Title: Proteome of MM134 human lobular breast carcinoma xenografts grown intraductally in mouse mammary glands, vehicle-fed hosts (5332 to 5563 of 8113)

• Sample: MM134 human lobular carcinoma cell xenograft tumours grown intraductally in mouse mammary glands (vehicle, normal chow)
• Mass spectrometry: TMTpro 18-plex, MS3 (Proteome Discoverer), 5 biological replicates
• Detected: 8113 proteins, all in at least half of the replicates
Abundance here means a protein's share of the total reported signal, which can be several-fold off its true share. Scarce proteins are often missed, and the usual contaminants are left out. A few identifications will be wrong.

rank,gene,name,organism,abundance (ppm)
5332,Gsk3b,Glycogen synthase kinase-3 beta,Mus musculus,30
5333,BCR,Breakpoint cluster region protein,Homo sapiens,30
5334,PLEKHF2,Pleckstrin homology domain-containing family F member 2,Homo sapiens,30
5335,Pfas,Phosphoribosylformylglycinamidine synthase,Mus musculus,30
5336,NOTCH2,Neurogenic locus notch homolog protein 2,Homo sapiens,30
5337,Ndufs7,"NADH dehydrogenase [ubiquinone] iron-sulfur protein 7, mitochondrial",Mus musculus,30
5338,KYNU,Kynureninase,Homo sapiens,30
5339,ORMDL3,ORM1-like protein 3,Homo sapiens,30
5340,Pdhx,"Pyruvate dehydrogenase protein X component, mitochondrial",Mus musculus,30
5341,FAM8A1,Protein FAM8A1,Homo sapiens,30
5342,Ehbp1l1,EH domain-binding protein 1-like protein 1,Mus musculus,30
5343,ZNRF2,E3 ubiquitin-protein ligase ZNRF2,Homo sapiens,29
5344,Maged1,Melanoma-associated antigen D1,Mus musculus,29
5345,TFCP2,Alpha-globin transcription factor CP2,Homo sapiens,29
5346,Prkab1,5'-AMP-activated protein kinase subunit beta-1,Mus musculus,29
5347,Endod1,Endonuclease domain-containing 1 protein,Mus musculus,29
5348,CERT1,Ceramide transfer protein,Homo sapiens,29
5349,SFT2D3,Vesicle transport protein SFT2C,Homo sapiens,29
5350,ANXA1,Annexin A1,Homo sapiens,29
5351,Lipa,Lysosomal acid lipase/cholesteryl ester hydrolase,Mus musculus,29
5352,RFXANK,DNA-binding protein RFXANK,Homo sapiens,29
5353,PURA,Transcriptional activator protein Pur-alpha,Homo sapiens,29
5354,METTL13,eEF1A lysine and N-terminal methyltransferase,Homo sapiens,29
5355,Ptcd3,Small ribosomal subunit protein mS39,Mus musculus,29
5356,Relch,RAB11-binding protein RELCH,Mus musculus,29
5357,MRPS15,Small ribosomal subunit protein uS15m,Homo sapiens,29
5358,Mcur1,Mitochondrial calcium uniporter regulator 1,Mus musculus,29
5359,STRIP1,Striatin-interacting protein 1,Homo sapiens,29
5360,VPS37C,Vacuolar protein sorting-associated protein 37C,Homo sapiens,29
5361,Cept1,Choline/ethanolaminephosphotransferase 1,Mus musculus,29
5362,RUSF1,RUS family member 1,Homo sapiens,29
5363,DUS2,tRNA-dihydrouridine(20) synthase [NAD(P)+]-like,Homo sapiens,29
5364,PPP2R5C,Serine/threonine-protein phosphatase 2A 56 kDa regulatory subunit gamma isoform,Homo sapiens,29
5365,Stx1a,Syntaxin-1A,Mus musculus,29
5366,ACTR5,Actin-related protein 5,Homo sapiens,29
5367,LAS1L,Ribosomal biogenesis protein LAS1L,Homo sapiens,29
5368,Chil3,Chitinase-like protein 3,Mus musculus,29
5369,TAPBP,Tapasin,Homo sapiens,29
5370,SYVN1,E3 ubiquitin-protein ligase synoviolin,Homo sapiens,29
5371,Ifi35,Interferon-induced 35 kDa protein homolog,Mus musculus,29
5372,Lamtor2,Ragulator complex protein LAMTOR2,Mus musculus,29
5373,SNX4,Sorting nexin-4,Homo sapiens,29
5374,Ythdc2,3'-5' RNA helicase YTHDC2,Mus musculus,29
5375,UBA3,NEDD8-activating enzyme E1 catalytic subunit,Homo sapiens,29
5376,CCM2,Cerebral cavernous malformations 2 protein,Homo sapiens,29
5377,WDSUB1,"WD repeat, SAM and U-box domain-containing protein 1",Homo sapiens,29
5378,Pcmt1,Protein-L-isoaspartate(D-aspartate) O-methyltransferase,Mus musculus,29
5379,Cdo1,Cysteine dioxygenase type 1,Mus musculus,29
5380,Stx4,Syntaxin-4,Mus musculus,29
5381,ERGIC3,Endoplasmic reticulum-Golgi intermediate compartment protein 3,Homo sapiens,29
5382,DHRS7B,Dehydrogenase/reductase SDR family member 7B,Homo sapiens,29
5383,LRCH4,Leucine-rich repeat and calponin homology domain-containing protein 4,Homo sapiens,29
5384,Atp5f1b,"ATP synthase F(1) complex catalytic subunit beta, mitochondrial",Mus musculus,29
5385,ABCG1,ATP-binding cassette sub-family G member 1,Homo sapiens,29
5386,Inpp5k,Inositol polyphosphate 5-phosphatase K,Mus musculus,29
5387,Gatm,"Glycine amidinotransferase, mitochondrial",Mus musculus,29
5388,MMGT1,ER membrane protein complex subunit 5,Homo sapiens,29
5389,Ahsa1,Activator of 90 kDa heat shock protein ATPase homolog 1,Mus musculus,29
5390,Dbt,"Lipoamide acyltransferase component of branched-chain alpha-keto acid dehydrogenase complex, mitochondrial",Mus musculus,29
5391,SUN2,SUN domain-containing protein 2,Homo sapiens,29
5392,PLEKHA2,Pleckstrin homology domain-containing family A member 2,Homo sapiens,29
5393,Plod3,Multifunctional procollagen lysine hydroxylase and glycosyltransferase LH3,Mus musculus,29
5394,ABLIM3,Actin-binding LIM protein 3,Homo sapiens,29
5395,Spryd7,SPRY domain-containing protein 7,Mus musculus,29
5396,DOCK6,Dedicator of cytokinesis protein 6,Homo sapiens,29
5397,CRYBG1,Beta/gamma crystallin domain-containing protein 1,Homo sapiens,29
5398,Lypla2,Acyl-protein thioesterase 2,Mus musculus,29
5399,Ilf3,Interleukin enhancer-binding factor 3,Mus musculus,29
5400,Podxl,Podocalyxin,Mus musculus,29
5401,Nckap1l,Nck-associated protein 1-like,Mus musculus,29
5402,ZZEF1,Zinc finger ZZ-type and EF-hand domain-containing protein 1,Homo sapiens,29
5403,Ppp1r14a,Protein phosphatase 1 regulatory subunit 14A,Mus musculus,29
5404,MINDY3,Ubiquitin carboxyl-terminal hydrolase MINDY-3,Homo sapiens,29
5405,ASAP2,"Arf-GAP with SH3 domain, ANK repeat and PH domain-containing protein 2",Homo sapiens,29
5406,Oxr1,Oxidation resistance protein 1,Mus musculus,29
5407,ZCCHC17,Zinc finger CCHC domain-containing protein 17,Homo sapiens,29
5408,Sfxn3,Sideroflexin-3,Mus musculus,28
5409,CDK13,Cyclin-dependent kinase 13,Homo sapiens,28
5410,CTTNBP2NL,CTTNBP2 N-terminal-like protein,Homo sapiens,28
5411,NHLRC3,NHL repeat-containing protein 3,Homo sapiens,28
5412,Ric8a,Chaperone Ric-8A,Mus musculus,28
5413,SPTBN4,"Spectrin beta chain, non-erythrocytic 4",Homo sapiens,28
5414,FBXO6,F-box only protein 6,Homo sapiens,28
5415,REL,Proto-oncogene c-Rel,Homo sapiens,28
5416,Plaa,Phospholipase A-2-activating protein,Mus musculus,28
5417,Lactb2,Endoribonuclease LACTB2,Mus musculus,28
5418,Gypc,Glycophorin-C,Mus musculus,28
5419,CHKB,Choline/ethanolamine kinase,Homo sapiens,28
5420,Anxa7,Annexin A7,Mus musculus,28
5421,BHLHE40,Class E basic helix-loop-helix protein 40,Homo sapiens,28
5422,CUL9,Cullin-9,Homo sapiens,28
5423,HIF1AN,Hypoxia-inducible factor 1-alpha inhibitor,Homo sapiens,28
5424,Psmd2,26S proteasome non-ATPase regulatory subunit 2,Mus musculus,28
5425,HSP90AB1,Heat shock protein HSP 90-beta,Homo sapiens,28
5426,RETREG3,Reticulophagy regulator 3,Homo sapiens,28
5427,Psmd8,26S proteasome non-ATPase regulatory subunit 8,Mus musculus,28
5428,Ubxn4,UBX domain-containing protein 4,Mus musculus,28
5429,FCGBP,IgGFc-binding protein,Homo sapiens,28
5430,Srp9,Signal recognition particle 9 kDa protein,Mus musculus,28
5431,PTK2,Focal adhesion kinase 1,Homo sapiens,28
5432,SMARCB1,SWI/SNF-related matrix-associated actin-dependent regulator of chromatin subfamily B member 1,Homo sapiens,28
5433,NUDT4B,Diphosphoinositol polyphosphate phosphohydrolase NUDT4B,Homo sapiens,28
5434,CCS,Copper chaperone for superoxide dismutase,Homo sapiens,28
5435,Vapa,Vesicle-associated membrane protein-associated protein A,Mus musculus,28
5436,C1RL,Complement C1r subcomponent-like protein,Homo sapiens,28
5437,Ablim1,Actin-binding LIM protein 1,Mus musculus,28
5438,Ankfy1,Rabankyrin-5,Mus musculus,28
5439,Smyd2,N-lysine methyltransferase SMYD2,Mus musculus,28
5440,CC2D1B,Coiled-coil and C2 domain-containing protein 1B,Homo sapiens,28
5441,FOXP4,Forkhead box protein P4,Homo sapiens,28
5442,Apod,Apolipoprotein D,Mus musculus,28
5443,RBMS3,"RNA-binding motif, single-stranded-interacting protein 3",Homo sapiens,28
5444,Tapbp,Tapasin,Mus musculus,28
5445,Lmod1,Leiomodin-1,Mus musculus,28
5446,Smoc2,SPARC-related modular calcium-binding protein 2,Mus musculus,28
5447,Dmtn,Dematin,Mus musculus,28
5448,NCK1,SH2/SH3 adapter protein NCK1,Homo sapiens,28
5449,Sts,Steryl-sulfatase,Mus musculus,28
5450,Cpb2,Carboxypeptidase B2,Mus musculus,28
5451,ZC3H18,Zinc finger CCCH domain-containing protein 18,Homo sapiens,28
5452,Nxn,Nucleoredoxin,Mus musculus,28
5453,ISG15,Ubiquitin-like protein ISG15,Homo sapiens,28
5454,Fahd1,"Oxaloacetate tautomerase FAHD1, mitochondrial",Mus musculus,28
5455,Kif11,Kinesin-like protein KIF11,Mus musculus,28
5456,Casp8,Caspase-8,Mus musculus,28
5457,SMG1,Serine/threonine-protein kinase SMG1,Homo sapiens,28
5458,ISCA2,"Iron-sulfur cluster assembly 2 homolog, mitochondrial",Homo sapiens,28
5459,Nol3,Nucleolar protein 3,Mus musculus,28
5460,Tbcc,Tubulin-specific chaperone C,Mus musculus,28
5461,RWDD4,RWD domain-containing protein 4,Homo sapiens,28
5462,VIRMA,Protein virilizer homolog,Homo sapiens,28
5463,ENTPD5,Nucleoside diphosphate phosphatase ENTPD5,Homo sapiens,28
5464,INTS1,Integrator complex subunit 1,Homo sapiens,28
5465,Thoc3,THO complex subunit 3,Mus musculus,28
5466,ASCC2,Activating signal cointegrator 1 complex subunit 2,Homo sapiens,28
5467,Tgfbr3,Transforming growth factor beta receptor type 3,Mus musculus,28
5468,Sart1,U4/U6.U5 tri-snRNP-associated protein 1,Mus musculus,28
5469,WDR46,WD repeat-containing protein 46,Homo sapiens,28
5470,Slc16a1,Monocarboxylate transporter 1,Mus musculus,28
5471,Inpp5d,"Phosphatidylinositol 3,4,5-trisphosphate 5-phosphatase 1",Mus musculus,28
5472,AKR1C4,Aldo-keto reductase family 1 member C4,Homo sapiens,28
5473,MARCHF5,E3 ubiquitin-protein ligase MARCHF5,Homo sapiens,28
5474,TUSC1,Tumor suppressor candidate gene 1 protein,Homo sapiens,28
5475,Cfd,Complement factor D,Mus musculus,28
5476,Kgd4,Alpha-ketoglutarate dehydrogenase component 4,Mus musculus,28
5477,SEC23A,Protein transport protein Sec23A,Homo sapiens,28
5478,Tcof1,Treacle protein,Mus musculus,28
5479,Ppp1r12b,Protein phosphatase 1 regulatory subunit 12B,Mus musculus,28
5480,Scarb2,Lysosome membrane protein 2,Mus musculus,28
5481,Pltp,Phospholipid transfer protein,Mus musculus,28
5482,GDPD1,Lysophospholipase D GDPD1,Homo sapiens,28
5483,Txnl1,Thioredoxin-like protein 1,Mus musculus,27
5484,ARHGEF18,Rho guanine nucleotide exchange factor 18,Homo sapiens,27
5485,NFX1,Transcriptional repressor NF-X1,Homo sapiens,27
5486,SLU7,Pre-mRNA-splicing factor SLU7,Homo sapiens,27
5487,Alkbh5,RNA demethylase ALKBH5,Mus musculus,27
5488,NCOA6,Nuclear receptor coactivator 6,Homo sapiens,27
5489,EFHD2,EF-hand domain-containing protein D2,Homo sapiens,27
5490,TFB1M,"Dimethyladenosine transferase 1, mitochondrial",Homo sapiens,27
5491,Ptk2,Focal adhesion kinase 1,Mus musculus,27
5492,Entpd5,Ectonucleoside triphosphate diphosphohydrolase 5,Mus musculus,27
5493,Rgcc,Regulator of cell cycle RGCC,Mus musculus,27
5494,S100A11,Protein S100-A11,Homo sapiens,27
5495,H2-Q10,"H-2 class I histocompatibility antigen, Q10 alpha chain",Mus musculus,27
5496,CIAO2A,Cytosolic iron-sulfur assembly component 2A,Homo sapiens,27
5497,TIMM17B,Mitochondrial import inner membrane translocase subunit Tim17-B,Homo sapiens,27
5498,Cdk5rap3,CDK5 regulatory subunit-associated protein 3,Mus musculus,27
5499,Snx14,Sorting nexin-14,Mus musculus,27
5500,Glo1,Lactoylglutathione lyase,Mus musculus,27
5501,Rpl29,Large ribosomal subunit protein eL29,Mus musculus,27
5502,KRR1,KRR1 small subunit processome component homolog,Homo sapiens,27
5503,Scpep1,Retinoid-inducible serine carboxypeptidase,Mus musculus,27
5504,ITPR1,"Inositol 1,4,5-trisphosphate-gated calcium channel ITPR1",Homo sapiens,27
5505,Fam136a,Protein FAM136A,Mus musculus,27
5506,Folr2,Folate receptor beta,Mus musculus,27
5507,KDM3A,Lysine-specific demethylase 3A,Homo sapiens,27
5508,Tomm34,Mitochondrial import receptor subunit TOM34,Mus musculus,27
5509,COA7,Cytochrome c oxidase assembly factor 7,Homo sapiens,27
5510,CIC,Protein capicua homolog,Homo sapiens,27
5511,TRIOBP,TRIO and F-actin-binding protein,Homo sapiens,27
5512,Gbp6,Guanylate-binding protein 6,Mus musculus,27
5513,Pitpna,Phosphatidylinositol transfer protein alpha isoform,Mus musculus,27
5514,Huwe1,E3 ubiquitin-protein ligase HUWE1,Mus musculus,27
5515,PRKCI,Protein kinase C iota type,Homo sapiens,27
5516,ASAP1,"Arf-GAP with SH3 domain, ANK repeat and PH domain-containing protein 1",Homo sapiens,27
5517,CUL5,Cullin-5,Homo sapiens,27
5518,MAP2K3,Dual specificity mitogen-activated protein kinase kinase 3,Homo sapiens,27
5519,SLC35B2,Adenosine 3'-phospho 5'-phosphosulfate transporter 1,Homo sapiens,27
5520,Pnpt1,"Polyribonucleotide nucleotidyltransferase 1, mitochondrial",Mus musculus,27
5521,Prkacb,cAMP-dependent protein kinase catalytic subunit beta,Mus musculus,27
5522,Galnt7,N-acetylgalactosaminyltransferase 7,Mus musculus,27
5523,Rnf141,RING finger protein 141,Mus musculus,27
5524,TSPO,Translocator protein,Homo sapiens,27
5525,ATP1A3,Sodium/potassium-transporting ATPase subunit alpha-3,Homo sapiens,27
5526,SEC23B,Protein transport protein Sec23B,Homo sapiens,27
5527,COG8,Conserved oligomeric Golgi complex subunit 8,Homo sapiens,27
5528,BCKDK,Branched-chain alpha-ketoacid dehydrogenase kinase,Homo sapiens,27
5529,GPAM,"Glycerol-3-phosphate acyltransferase 1, mitochondrial",Homo sapiens,27
5530,ELP6,Elongator complex protein 6,Homo sapiens,27
5531,ZC3HAV1L,Zinc finger CCCH-type antiviral protein 1-like,Homo sapiens,27
5532,Trmu,Mitochondrial tRNA-specific 2-thiouridylase 1,Mus musculus,27
5533,TDRD7,Tudor domain-containing protein 7,Homo sapiens,27
5534,YY1,Transcriptional repressor protein YY1,Homo sapiens,27
5535,XRN1,5'-3' exoribonuclease 1,Homo sapiens,27
5536,ATP6V1A,V-type proton ATPase catalytic subunit A,Homo sapiens,27
5537,LAMA5,Laminin subunit alpha-5,Homo sapiens,27
5538,EP400,E1A-binding protein p400,Homo sapiens,27
5539,Acot2,"Acyl-coenzyme A thioesterase 2, mitochondrial",Mus musculus,27
5540,Tle5,TLE family member 5,Mus musculus,27
5541,MRPL19,Large ribosomal subunit protein bL19m,Homo sapiens,27
5542,GAB1,GRB2-associated-binding protein 1,Homo sapiens,27
5543,Myoz1,Myozenin-1,Mus musculus,27
5544,Dnajb11,DnaJ homolog subfamily B member 11,Mus musculus,27
5545,Rbks,Ribokinase,Mus musculus,27
5546,Ppp1r13b,Apoptosis-stimulating of p53 protein 1,Mus musculus,27
5547,Ak1,Adenylate kinase isoenzyme 1,Mus musculus,27
5548,Tcn2,Transcobalamin-2,Mus musculus,27
5549,BCL10,B-cell lymphoma/leukemia 10,Homo sapiens,27
5550,Hspa12a,Heat shock 70 kDa protein 12A,Mus musculus,27
5551,Ddhd2,Triacylglycerol hydrolase DDHD2,Mus musculus,27
5552,LYRM9,LYR motif-containing protein 9,Homo sapiens,27
5553,STAT5B,Signal transducer and activator of transcription 5B,Homo sapiens,27
5554,Plcb1,"1-phosphatidylinositol 4,5-bisphosphate phosphodiesterase beta-1",Mus musculus,27
5555,GNPAT,Dihydroxyacetone phosphate acyltransferase,Homo sapiens,27
5556,Ndufaf4,NADH dehydrogenase [ubiquinone] 1 alpha subcomplex assembly factor 4,Mus musculus,27
5557,Acad10,Acyl-CoA dehydrogenase family member 10,Mus musculus,26
5558,Rab9a,Ras-related protein Rab-9A,Mus musculus,26
5559,POLI,DNA polymerase iota,Homo sapiens,26
5560,SYF2,Pre-mRNA-splicing factor SYF2,Homo sapiens,26
5561,NUDT14,Uridine diphosphate glucose pyrophosphatase NUDT14,Homo sapiens,26
5562,Btd,Biotinidase,Mus musculus,26
5563,PTAR1,Protein prenyltransferase alpha subunit repeat-containing protein 1,Homo sapiens,26